T-complex protein 1 subunit zeta-2 (CCT6B) in Homo sapiens [Q92526]

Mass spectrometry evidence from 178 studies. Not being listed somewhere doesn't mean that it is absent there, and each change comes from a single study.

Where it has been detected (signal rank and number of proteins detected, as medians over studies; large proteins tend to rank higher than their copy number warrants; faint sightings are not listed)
  SW1463 cells  #130 of 8600 (1 study)
  lymphoma cell lines  #240 of 9100 (1 study)
  cholangiocytes  #290 of 7500 (1 study)
  neuroepithelial stem cells  #240 of 3200 (1 study)
  MEG-01 cells  #390 of 7300 (2 studies, 380 to 400)
  EGI-1 cells  #380 of 5800 (1 study)
  SEM cells  #460 of 8100 (1 study)
  pancreatic islets  #450 of 6900 (1 study)
  temporal cortex  #410 of 5300 (1 study)
  MAST109 cells  #530 of 8700 (1 study)
  LGG275 astrocytoma cells  #440 of 5300 (1 study)
  HT-29 cells  #600 of 9400 (2 studies, 310 to 890)
  Mast97 cells  #590 of 8700 (1 study)
  testis  #420 of 3900 (2 studies, 370 to 460)
  sperm  #350 of 2600 (9 studies, middle half 270 to 670)
  T-REx-293 cells  #580 of 7100 (2 studies, 150 to 1000)
  exocrine pancreas  #620 of 6700 (1 study)
  iPSC-derived astrocytes  #640 of 6900 (2 studies, 260 to 1000)
  pancreatic β-like cell spheroids  #380 of 2400 (1 study)
  SH-SY5Y cells  #650 of 6500 (5 studies, 110 to 2100)
  differentiated neurons  #460 of 3200 (1 study)
  dermal fibroblasts  #640 of 6200 (4 studies, 340 to 2400)
  MV4-11 cells  #760 of 8100 (2 studies, 430 to 1100)
  KCNR cells  #810 of 8700 (1 study)
  brainstem  #550 of 4000 (1 study)
  CD4+ CAR-T cells  #630 of 5100 (1 study)
  colon organoids  #850 of 7500 (1 study)
  medulloblastoma  #940 of 7200 (1 study)
  anus  #560 of 2600 (1 study)
  umbilical vein endothelial cells  #860 of 5600 (2 studies, 700 to 1000)
  C-33 A cells  #440 of 1400 (1 study)
  ACH-3P cells  #620 of 2600 (1 study)
  ovarian tumor  #1200 of 8900 (1 study)
  hematopoietic stem cells  #730 of 3500 (1 study)
  endothelial colony forming cells  #1200 of 8300 (1 study)
  vertebra  #970 of 5700 (1 study)
  skull  #950 of 5100 (1 study)
  thrombus  #650 of 2300 (1 study)
  intestinal organoid monolayers  #1100 of 6300 (1 study)
  OECM-1 cells  #1100 of 6700 (1 study)
  occipital cortex  #850 of 3800 (1 study)
  intestinal organoid monolayers (Homo sapiens with microbial community)  #1200 of 6300 (1 study)
  UM-UC-3 cells  #1100 of 5200 (1 study)
  HaCaT cells  #1400 of 8400 (3 studies, 560 to 2700)
  vertebra bone marrow  #1100 of 5400 (1 study)
  imBMEP-A cells  #880 of 3500 (1 study)
  NCI-H23 cells  #1100 of 5400 (2 studies, 1100 to 1200)
  colon goblet cells  #1300 of 6800 (1 study)
  HepG2 cells  #1300 of 6700 (7 studies, 190 to 2600)
  tear fluid  #860 of 3000 (3 studies, 170 to 990)
  prostate cancer organoids  #1300 of 7100 (1 study)
  brain endothelial cells  #1500 of 8500 (1 study)
  Caki-1 cells  #660 of 1700 (2 studies, 610 to 700)
  MO3.13 cells  #650 of 1700 (2 studies, 290 to 1000)
  HUVEC  #1500 of 8500 (3 studies, 330 to 4100)
  aortic endothelial cells  #1500 of 8600 (1 study)
  semen  #690 of 1800 (1 study)
  skin tumor  #1300 of 6500 (1 study)
  prostate  #1100 of 4700 (2 studies, 1000 to 1200)
  aortic valve  #1000 of 3800 (1 study)
  cortical plate  #850 of 2600 (1 study)
  colorectal tumor  #1200 of 4700 (2 studies, 97 to 2200)
  tumor interstitial fluid  #810 of 2200 (1 study)
  parietal cortex  #1000 of 3700 (1 study)
  skeletal muscle  #910 of 2700 (4 studies, 850 to 1400)
  liver metastasis  #1500 of 7000 (1 study)
  thyroid  #780 of 1900 (1 study)
  SiHa cells  #680 of 1400 (1 study)
  temporal lobe  #1100 of 3800 (1 study)
  liver endothelial cells  #1700 of 8400 (1 study)
  medulla oblongata  #1000 of 2900 (1 study)
  kidney endothelial cells  #1700 of 8500 (1 study)
  urinary bladder  #1000 of 3100 (2 studies, 790 to 1300)
  DU145 cells  #1500 of 6200 (2 studies, 1200 to 1800)
  epidermis  #980 of 2600 (1 study)
  lung endothelial cells  #1800 of 8500 (1 study)
  seminal plasma  #540 of 780 (1 study)
  interventricular septum  #1400 of 5400 (1 study)
  left ventricle  #1600 of 6200 (3 studies, 850 to 2600)
  liver  #1400 of 5300 (7 studies, 1100 to 2500)
  blood outgrowth endothelial cells  #1800 of 8300 (1 study)
  HK-2 cells  #1400 of 4600 (2 studies, 440 to 2300)
  cardiac endothelial cells  #1900 of 8400 (1 study)
  H1299 cells  #1800 of 7500 (2 studies, 270 to 3400)
  bone marrow mesenchymal stem cells  #1400 of 4000 (1 study)
  blood  #1300 of 3400 (1 study)
  BJ fibroblasts  #1100 of 2500 (1 study)
  GAMG cells  #1900 of 7400 (1 study)
  DKFZ-BT40 cells  #1700 of 5600 (1 study)
  motor cortex  #1200 of 3000 (1 study)
  pelvis  #1600 of 5400 (1 study)
  cerebral organoids  #1800 of 6100 (3 studies, 1300 to 2700)
  high-grade glioma  #1500 of 4600 (1 study)
  adrenal gland  #1800 of 6300 (3 studies, 630 to 2600)
  PNT1A cells  #1700 of 5300 (1 study)
  ventricular zone  #1200 of 2600 (1 study)
  stem cell-derived cardiomyocyte aggregates  #1600 of 4000 (1 study)
  memory T cells  #1900 of 5500 (1 study)
  MCF7-TR cells  #1500 of 3100 (1 study)
  pelvis bone marrow  #2000 of 5500 (1 study)
  transplanted colon organoids  #1900 of 4700 (1 study)
  DKFZ-BT66 cells  #2100 of 5700 (1 study)
  heart left ventricle  #2100 of 5500 (1 study)
  placenta  #1500 of 2500 (1 study)
  skull bone marrow  #2000 of 4300 (1 study)
  frontal cortex  #1900 of 3900 (2 studies, 1500 to 2400)
  epithelium overlying fibroblastic foci  #1600 of 2500 (1 study)
  placental villi  #1800 of 3200 (1 study)
  rectal cancer  #2000 of 4000 (1 study)
  placental villi (Homo sapiens with Zika virus)  #1800 of 3200 (1 study)
  HMy2.C1R cells  #2900 of 7700 (1 study)
  A2780 cells  #2800 of 7300 (1 study)
  keratinocytes  #2400 of 4900 (1 study)
  placenta barrier model  #2800 of 7000 (1 study)
  brain  #2400 of 5100 (2 studies, 1500 to 3400)
  differentiated neural progenitor cells  #2600 of 5900 (1 study)
  HMC3 cells  #3100 of 8200 (1 study)
  neutrophils  #2400 of 5000 (1 study)
  THP-1 macrophages  #2100 of 3300 (2 studies, 920 to 3200)
  NCI-H1650 cells  #2100 of 3300 (1 study)
  T-ALL cells  #3200 of 7500 (1 study)
  PC-3 cells  #3400 of 8300 (2 studies, 3300 to 3600)
  Burkitt lymphoma tumor  #2600 of 4900 (1 study)
  SUM159PT cells  #3200 of 7200 (1 study)
  HAP1 cells  #3600 of 8600 (3 studies, 1800 to 6000)
  endometrium  #2500 of 4000 (1 study)
  OV81.2 cells  #3400 of 7200 (1 study)
  SeAx cells  #2400 of 3500 (1 study)
  Caco-2 cells  #3100 of 5200 (1 study)
  cerebral cortex  #3200 of 5500 (1 study)
  MRC-5 cells (Homo sapiens with Simian adenovirus Y25 with Severe acute respiratory syndrome coronavirus 2)  #3400 of 5900 (1 study)
  NCI-H292 cells  #3400 of 6000 (1 study)
  IMR-90 cells  #3900 of 7500 (1 study)
  H4 cells  #3300 of 5100 (1 study)
  iPSC-derived endothelial cells  #3800 of 6700 (1 study)
  Hs 578T cells  #4000 of 5800 (1 study)
  MRC-5 cells  #4100 of 5900 (1 study)
  melanoma  #4600 of 7300 (1 study)
  iPSC-derived retinal pigment epithelium  #4800 of 7600 (1 study)
  iPSC-derived dopaminergic neurons  #5500 of 8800 (1 study)

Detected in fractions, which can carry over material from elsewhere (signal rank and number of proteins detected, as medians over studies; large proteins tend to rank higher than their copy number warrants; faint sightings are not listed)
  HEK293T cells, microsomes  #210 of 6400 (1 study)
  MDA-MB-231 cells, extracellular vesicles  #300 of 2000 (1 study)
  HEK293 cells, soluble fraction  #730 of 4300 (1 study)
  Jurkat cells, extracellular vesicles  #790 of 4600 (1 study)
  iPSC-derived cardiac fibroblast matrix, decellularized extracellular matrix  #1000 of 5700 (1 study)
  HEK293F cells, cytoplasm  #1500 of 5700 (1 study)

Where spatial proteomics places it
  cytosol  NCI-H1975 cells, NCI-H727 cells

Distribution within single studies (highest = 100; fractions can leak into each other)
  HCC1599 cells 100, MDA-MB-453 cells 87, HCC2157 cells 70, MDA-MB-231 cells 66, down to SUM185PE cells 55
  A3 cells 100, MN-60 cells 45, COG-LL-402h cells 40, COG-LL-394h cells 36, down to CCRF-HSB-2 cells 13
  Jurkat cells 100, CAL-33 cells 96, HEK293T cells 85, SK-N-AS cells 47
  fractions of HEK293T cells: microsomes 100, whole 64, REEP5-positive ER membrane vesicles 21

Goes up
  H9 human embryonic stem cells differentiating into induced neurons by NGN2 induction; day 1 vs day 0 of neuronal differentiation: 1.8x (n=2)
  H9 human embryonic stem cells differentiating into induced neurons by NGN2 induction; day 2 vs day 0 of neuronal differentiation: 3x (n=2)
  H9 human embryonic stem cells differentiating into induced neurons by NGN2 induction; day 4 vs day 0 of neuronal differentiation: 3.8x (n=2)
  H9 human embryonic stem cells differentiating into induced neurons by NGN2 induction; day 6 vs day 0 of neuronal differentiation: 3x (n=2); this study has 3 more such comparisons
  human induced pluripotent stem cells 201B7 vs human dermal fibroblasts HDF1388 in culture; iPSC 201B7 vs parental dermal fibroblasts: 9.2x (n=3)
  human ReNcell neural stem cells differentiated into neurons; day 3 vs day 0 of neuronal induction, 2D culture: 3x (n=2)
  human ReNcell neural stem cells differentiated into neurons; day 8 vs day 0 of neuronal induction, 2D culture: 5.2x (n=2)
  human ReNcell neural stem cells differentiated into neurons; day 18 vs day 0 of neuronal induction, 2D culture: 4.8x (n=2)
  human ReNcell neural stem cells differentiated into neurons; day 3 vs day 0 of neuronal induction, 3D culture: 2.1x (n=2)
  human ReNcell neural stem cells differentiated into neurons; day 18 vs day 0 of neuronal induction, 3D culture: 1.8x (n=2)
  in vitro differentiated human SGBS adipocytes; 10 µM TBBPS vs DMSO (8 days): 1.6x (n=4)

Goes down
  human A375 melanoma cells; gemcitabine (20 nM, 24 h) vs untreated: 1.8x (n=3)
  primary B cells isolated from human peripheral blood and cultured; EBV infection (4 days) vs uninfected: 1.4x (n=3)
  human neocortex-derived neuroepithelial stem cell cultures; 30 days of differentiation vs undifferentiated stem cells: 1.5x (n=3)
  human neocortex-derived neuroepithelial stem cell cultures; 60 days of differentiation vs undifferentiated stem cells: 1.8x (n=3)
  human neocortex-derived neuroepithelial stem cell cultures; 90 days of differentiation vs undifferentiated stem cells: 1.6x (n=3)
  human neocortex-derived neuroepithelial stem cell cultures; 120 days of differentiation vs undifferentiated stem cells: 2.3x (n=2)
  esophageal biopsies from humans; Barrett's esophagus vs normal esophagus: 2.9x (n=5)
  frontal cortex tissue homogenates from human donors; Alzheimer's disease (Braak 4-6) vs non-demented controls (Braak 0-3): 1.5x (n=30)
  frontal cortex tissue homogenates from human donors; cerebral amyloid angiopathy vs non-demented controls (Braak 0-3): 1.9x (n=5)
  human HEK293T cells; chronic heat stress 39 °C for 4 days vs 37 °C, Hsp90α knockout: 3.3x (n=3)
  human induced pluripotent stem cells differentiated into keratinocytes in culture; day 17 of differentiation vs day 0: 1.9x (n=5)
  human induced pluripotent stem cells differentiated into keratinocytes in culture; passage 0 vs day 17 of differentiation: 2.7x (n=5)
  human induced pluripotent stem cell-derived retinal pigment epithelium monolayers; 12 h after enzymatic dissociation vs undissociated monolayer: 1.3x (n=3)
  human induced pluripotent stem cell-derived retinal pigment epithelium monolayers; 48 h after enzymatic dissociation vs undissociated monolayer: 1.6x (n=3)
  tissue-engineered human veins; reconditioning with whole blood vs decellularized: 1.8x (n=15)

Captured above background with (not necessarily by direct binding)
  StcE E447D mucin pull-downs from human OVCAR-3 ovarian cancer cell lysate vs human OVCAR-3 ovarian cancer cell lysate; StcE E447D pull-down vs unenriched lysate: 36x (n=3)

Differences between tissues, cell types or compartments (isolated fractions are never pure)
  extracellular vesicles isolated by density gradient from postmortem brain tissue of individuals with Alzheimer's disease; density fraction 4 (endo-lysosomal-enriched EVs) vs fraction 1 (plasma membrane-enriched EVs): 2x higher (n=8)
  extracellular vesicles isolated by density gradient from postmortem brain tissue of individuals with Alzheimer's disease; density fraction 8 vs fraction 1: 4.3x higher (n=5)
  human HEK293T cells expressing cleavable epitope-tagged REEP5; microsomes vs cell lysate: 1.5x higher (n=3)
  human HEK293T cells expressing cleavable epitope-tagged SEC61b; microsomes vs cell lysate: 1.5x higher (n=3)
  Homo sapiens; skull vs pelvis: 1.7x higher (n=15)

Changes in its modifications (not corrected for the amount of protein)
  S528 phosphorylation (Q92526): human BL-2 Burkitt lymphoma cells; 30 min anti-IgM stimulation vs unstimulated, both with DMSO solvent: 1.5x higher (n=2)